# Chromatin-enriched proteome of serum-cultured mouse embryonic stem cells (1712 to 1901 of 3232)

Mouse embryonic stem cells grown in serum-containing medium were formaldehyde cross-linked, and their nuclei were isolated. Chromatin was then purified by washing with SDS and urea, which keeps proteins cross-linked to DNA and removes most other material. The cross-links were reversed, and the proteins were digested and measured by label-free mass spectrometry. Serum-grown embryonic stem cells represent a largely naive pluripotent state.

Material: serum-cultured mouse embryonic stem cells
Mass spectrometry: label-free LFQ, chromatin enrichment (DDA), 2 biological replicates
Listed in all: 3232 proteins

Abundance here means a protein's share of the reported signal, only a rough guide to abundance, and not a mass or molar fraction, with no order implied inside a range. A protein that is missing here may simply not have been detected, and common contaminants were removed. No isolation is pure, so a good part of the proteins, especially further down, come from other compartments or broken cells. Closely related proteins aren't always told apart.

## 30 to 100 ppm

| gene name | accession | protein name |
| --- | --- | --- |
| Aco2 | Q99KI0 | Aconitate hydratase, mitochondrial |
| Adat1 | Q9JHI2 | tRNA-specific adenosine deaminase 1 |
| Ankrd10 | Q99LW0 | Ankyrin repeat domain-containing protein 10 |
| Arf1/Arf3/Arf2 | P84078 | ADP-ribosylation factor 1 |
| Asf1a | Q9CQE6 | Histone chaperone ASF1A |
| Aspscr1 | Q8VBT9 | Tether containing UBX domain for GLUT4 |
| Atp6v1b2 | P62814 | V-type proton ATPase subunit B, brain isoform |
| Bard1 | O70445 | BRCA1-associated RING domain protein 1 |
| Brms1l | Q3U1T3 | Breast cancer metastasis-suppressor 1-like protein |
| Calr | P14211 | Calreticulin |
| Ccdc137 | Q8R0K4 | Coiled-coil domain-containing protein 137 |
| Cdca5 | Q9CPY3 | Sororin |
| Cdca7l | Q922M5 | Cell division cycle-associated 7-like protein |
| Cenpq | Q9CPQ5 | Centromere protein Q |
| Cops4 | O88544 | COP9 signalosome complex subunit 4 |
| Cops5 | O35864 | COP9 signalosome complex subunit 5 |
| Csde1 | Q91W50 | Cold shock domain-containing protein E1 |
| Csrp1 | P97315 | Cysteine and glycine-rich protein 1 |
| Edc3 | Q8K2D3 | Enhancer of mRNA-decapping protein 3 |
| Eefsec | Q9JHW4 | Selenocysteine-specific elongation factor |
| Eloc | P83940 | Elongin-C |
| Exosc8 | Q9D753 | Exosome complex component RRP43 |
| Fbxo38 | Q8BMI0 | F-box only protein 38 |
| Gga2 | Q6P5E6 | ADP-ribosylation factor-binding protein GGA2 |
| Glo1 | Q9CPU0 | Lactoylglutathione lyase |
| H1-6 | Q07133 | Histone H1t |
| Hic2 | Q9JLZ6 | Hypermethylated in cancer 2 protein |
| Hjurp | Q6PG16 | Holliday junction recognition protein |
| Hmox1 | P14901 | Heme oxygenase 1 |
| Hspa9 | P38647 | Stress-70 protein, mitochondrial |
| Hspbp1 | Q99P31 | Hsp70-binding protein 1 |
| Ing3 | Q8VEK6 | Inhibitor of growth protein 3 |
| Itga6 | Q61739 | Integrin alpha-6 |
| Kdm4a | Q8BW72 | Lysine-specific demethylase 4A |
| Kdm4b | Q91VY5 | Lysine-specific demethylase 4B |
| Knl1 | Q66JQ7 | Outer kinetochore KNL1 complex subunit KNL1 |
| Lactb2 | Q99KR3 | Endoribonuclease LACTB2 |
| Lama5 | Q61001 | Laminin subunit alpha-5 |
| Mapre2 | Q8R001 | Microtubule-associated protein RP/EB family member 2 |
| Med16 | Q6PGF3 | Mediator of RNA polymerase II transcription subunit 16 |
| Med20 | Q9R0X0 | Mediator of RNA polymerase II transcription subunit 20 |
| Mms22l | B1AUR6 | Protein MMS22-like |
| Mmtag2 | Q99LX5 | Multiple myeloma tumor-associated protein 2 homolog |
| Msh3 | E9QPY6 | DNA mismatch repair protein |
| Nsmce4a | G3XA30 | Non-structural maintenance of chromosomes element 4 |
| Oard1 | Q8R5F3 | ADP-ribose glycohydrolase OARD1 |
| P4hb | P09103 | Protein disulfide-isomerase |
| Pdlim5 | Q8CI51 | PDZ and LIM domain protein 5 |
| Phf10 | Q9D8M7 | PHD finger protein 10 |
| Phf20 | Q8BLG0 | PHD finger protein 20 |
| Ppil3 | Q9D6L8 | Peptidyl-prolyl cis-trans isomerase-like 3 |
| Ppp1r7 | Q3UM45 | Protein phosphatase 1 regulatory subunit 7 |
| Ppp4c | P97470 | Serine/threonine-protein phosphatase 4 catalytic subunit |
| Prkdc | P97313 | DNA-dependent protein kinase catalytic subunit |
| Psma4 | Q9R1P0 | Proteasome subunit alpha type-4 |
| Psme4 | Q5SSW2 | Proteasome activator complex subunit 4 |
| Rac1 | P63001 | Ras-related C3 botulinum toxin substrate 1 |
| Rad54l2 | Q99NG0 | Helicase ARIP4 |
| Rarg | P18911 | Retinoic acid receptor gamma |
| Recql5 | Q8VID5 | ATP-dependent DNA helicase Q5 |
| Rhox5 | P52651 | Homeobox protein Rhox5 |
| Rps23 | P62267 | Small ribosomal subunit protein uS12 |
| Rsu1 | Q01730 | Ras suppressor protein 1 |
| Sec61a1 | P61620 | Protein transport protein Sec61 subunit alpha isoform 1 |
| Sec61b | Q9CQS8 | Protein transport protein Sec61 subunit beta |
| Shprh | Q7TPQ3 | E3 ubiquitin-protein ligase SHPRH |
| Smtn | Q921U8 | Smoothelin |
| Stn1 | Q8K2X3 | CST complex subunit STN1 |
| Sumo3 | Q9Z172 | Small ubiquitin-related modifier 3 |
| Supt4h1b/Supt4h1a | Q9Z199 | Transcription elongation factor SPT4-B |
| Triml2 | E9PW10 | Tripartite motif family-like 2 |
| Trmt6 | Q8CE96 | tRNA (adenine(58)-N(1))-methyltransferase non-catalytic subunit TRM6 |
| Txnl4a | P83877 | Thioredoxin-like protein 4A |
| Ubl5 | Q9EPV8 | Ubiquitin-like protein 5 |
| Uchl3 | Q9JKB1 | Ubiquitin carboxyl-terminal hydrolase isozyme L3 |
| Ung | P97931 | Uracil-DNA glycosylase |
| Usp15 | Q8R5H1 | Ubiquitin carboxyl-terminal hydrolase 15 |
| Utp14b | Q6EJB6 | U3 small nucleolar RNA-associated protein 14 homolog B |
| Zfp809 | G3X9G7 | Zinc finger protein 809 |
| Zmym3 | Q9JLM4 | Zinc finger MYM-type protein 3 |
| Znf280c | Q6P3Y5 | Zinc finger protein 280C |
| Znf48 | Q3US17 | Zinc finger protein 48 |
| Zpr1 | Q62384 | Zinc finger protein ZPR1 |

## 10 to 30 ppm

| gene | accession | name |
| --- | --- | --- |
| Aaas | P58742 | Aladin |
| Afg2a | Q3UMC0 | ATPase family gene 2 protein homolog A |
| Akr1a1 | Q9JII6 | Aldo-keto reductase family 1 member A1 |
| Anapc2 | Q8BZQ7 | Anaphase-promoting complex subunit 2 |
| Anapc7 | Q9WVM3 | Anaphase-promoting complex subunit 7 |
| Ap2m1 | P84091 | AP-2 complex subunit mu |
| Aprt | P08030 | Adenine phosphoribosyltransferase |
| Atp5f1a | Q03265 | ATP synthase F(1) complex subunit alpha, mitochondrial |
| Bax | Q07813 | Apoptosis regulator BAX |
| Baz2b | A2AUY4 | Bromodomain adjacent to zinc finger domain protein 2B |
| Brca2 | P97929 | Breast cancer type 2 susceptibility protein homolog |
| Bud23 | Q9CY21 | 18S rRNA (guanine-N(7))-methyltransferase |
| Cald1 | Q8VCQ8 | Caldesmon 1 |
| Cand2 | Q6ZQ73 | Cullin-associated NEDD8-dissociated protein 2 |
| Cbfb | Q08024 | Core-binding factor subunit beta |
| Cdk2ap1 | O35207 | Cyclin-dependent kinase 2-associated protein 1 |
| Chchd2 | Q9D1L0 | Coiled-coil-helix-coiled-coil-helix domain-containing protein 2 |
| Clic1 | Q9Z1Q5 | Chloride intracellular channel protein 1 |
| Clic4 | Q9QYB1 | Chloride intracellular channel protein 4 |
| Clk1 | P22518 | Dual specificity protein kinase CLK1 |
| Clk3 | O35492 | Dual specificity protein kinase CLK3 |
| Copg1 | Q9QZE5 | Coatomer subunit gamma-1 |
| Crkl | P47941 | Crk-like protein |
| Ctbp1 | O88712 | C-terminal-binding protein 1 |
| Dars1 | Q922B2 | Aspartate--tRNA ligase, cytoplasmic |
| Dcaf8 | Q8N7N5 | DDB1- and CUL4-associated factor 8 |
| Dlgap5 | Q8K4R9 | Disks large-associated protein 5 |
| Dna2 | Q6ZQJ5 | DNA replication ATP-dependent helicase/nuclease DNA2 |
| Eif4g2 | Q62448 | Eukaryotic translation initiation factor 4 gamma 2 |
| Elf2 | Q9JHC9 | ETS-related transcription factor Elf-2 |
| Elob | P62869 | Elongin-B |
| Erc1 | Q99MI1 | ELKS/Rab6-interacting/CAST family member 1 |
| Faf1 | P54731 | FAS-associated factor 1 |
| Fermt2 | Q8CIB5 | Fermitin family homolog 2 |
| Firrm | Q3TQQ9 | FIGNL1-interacting regulator of recombination and mitosis |
| Fto | Q8BGW1 | Alpha-ketoglutarate-dependent dioxygenase FTO |
| Gins4 | Q99LZ3 | DNA replication complex GINS protein SLD5 |
| Gm14305 | A2BE23 | Novel KRAB box and zinc finger, C2H2 type domain containing protein |
| Gpatch1 | Q9DBM1 | G patch domain-containing protein 1 |
| Grhpr | Q91Z53 | Glyoxylate reductase/hydroxypyruvate reductase |
| Hspa14 | Q99M31 | Heat shock 70 kDa protein 14 |
| Idh1 | O88844 | Isocitrate dehydrogenase [NADP] cytoplasmic |
| Ina | P46660 | Alpha-internexin |
| Ing4 | Q8C0D7 | Inhibitor of growth protein 4 |
| Ipo8 | Q7TMY7 | Importin-8 |
| Iqgap1 | Q9JKF1 | Ras GTPase-activating-like protein IQGAP1 |
| Khdrbs3 | Q9R226 | KH domain-containing, RNA-binding, signal transduction-associated protein 3 |
| Kif15 | Q6P9L6 | Kinesin-like protein KIF15 |
| Kif18a | Q91WD7 | Kinesin-like protein KIF18A |
| Kif18b | Q6PFD6 | Kinesin-like protein KIF18B |
| Lancl2 | Q9JJK2 | LanC-like protein 2 |
| Lap3 | Q9CPY7 | Cytosol aminopeptidase |
| Lcor | F6RGI3 | Ligand dependent nuclear receptor corepressor |
| Ldhb | P16125 | L-lactate dehydrogenase B chain |
| Mapk3 | Q63844 | Mitogen-activated protein kinase 3 |
| Mastl | Q8C0P0 | Serine/threonine-protein kinase greatwall |
| Mat2b | Q99LB6 | Methionine adenosyltransferase 2 subunit beta |
| Mbtd1 | Q6P5G3 | MBT domain-containing protein 1 |
| Mcrs1 | Q99L90 | Microspherule protein 1 |
| Med24 | Q99K74 | Mediator of RNA polymerase II transcription subunit 24 |
| Memo1 | Q91VH6 | Protein MEMO1 |
| Mri1 | Q9CQT1 | Methylthioribose-1-phosphate isomerase |
| Mtdh | Q80WJ7 | Protein LYRIC |
| Naf1 | Q3UMQ8 | H/ACA ribonucleoprotein complex non-core subunit NAF1 |
| Nherf1 | P70441 | Na(+)/H(+) exchange regulatory cofactor NHE-RF1 |
| Nmral1 | Q8K2T1 | NmrA-like family domain-containing protein 1 |
| Nrdc | Q8BHG1 | Nardilysin |
| Parg | O88622 | Poly(ADP-ribose) glycohydrolase |
| Phf12 | Q5SPL2 | PHD finger protein 12 |
| Plekhf2 | Q91WB4 | Pleckstrin homology domain-containing family F member 2 |
| Pole2 | O54956 | DNA polymerase epsilon subunit 2 |
| Polr3a | B2RXC6 | DNA-directed RNA polymerase |
| Polr3b | P59470 | DNA-directed RNA polymerase III subunit RPC2 |
| Ppat | Q8CIH9 | Amidophosphoribosyltransferase |
| Psmd8 | Q9CX56 | 26S proteasome non-ATPase regulatory subunit 8 |
| Rlim | Q9WTV7 | E3 ubiquitin-protein ligase RLIM |
| Rnf138 | Q9CQE0 | E3 ubiquitin-protein ligase RNF138 |
| Rnf213 | E9Q555 | E3 ubiquitin-protein ligase RNF213 |
| Rps15a | P62245 | Small ribosomal subunit protein uS8 |
| Rsbn1 | Q80T69 | Lysine-specific demethylase 9 |
| Rsl24d1 | Q99L28 | Probable ribosome biogenesis protein RLP24 |
| RtcA | Q9D7H3 | RNA 3'-terminal phosphate cyclase |
| Sephs1 | Q8BH69 | Selenide, water dikinase 1 |
| Septin7 | O55131 | Septin-7 |
| Setd5 | Q5XJV7 | Histone-lysine N-methyltransferase SETD5 |
| Sh3gl1 | Q62419 | Endophilin-A2 |
| Shcbp1 | Q9Z179 | SHC SH2 domain-binding protein 1 |
| Sntb2 | Q61235 | Beta-2-syntrophin |
| Taf1c | Q6PDZ2 | TATA box-binding protein-associated factor RNA polymerase I subunit C |
| Taf7 | Q9R1C0 | Transcription initiation factor TFIID subunit 7 |
| Tead1 | P30051 | Transcriptional enhancer factor TEF-1 |
| Tgif1 | P70284 | Homeobox protein TGIF1 |
| Uimc1 | Q5U5Q9 | BRCA1-A complex subunit RAP80 |
| Upf1 | Q9EPU0 | Regulator of nonsense transcripts 1 |
| Uso1 | Q9Z1Z0 | General vesicular transport factor p115 |
| Usp11 | Q99K46 | Ubiquitin carboxyl-terminal hydrolase 11 |
| Utrn | E9Q6R7 | Utrophin |
| Vars1 | Q9Z1Q9 | Valine--tRNA ligase |
| Vcpip1 | Q8CDG3 | Deubiquitinating protein VCPIP1 |
| Wdr1 | O88342 | WD repeat-containing protein 1 |
| Wdr89 | Q9D0R9 | WD repeat-containing protein 89 |
| Xpc | P51612 | DNA repair protein complementing XP-C cells homolog |
| Zcchc7 | B1AX39 | Zinc finger CCHC domain-containing protein 7 |
| Zfp384 | E9QAR6 | Zinc finger protein 384 |
| Zmat3 | O54836 | Zinc finger matrin-type protein 3 |
| Znf592 | Q8BHZ4 | Zinc finger protein 592 |
| Znf771 | Q8BJ90 | Zinc finger protein 771 |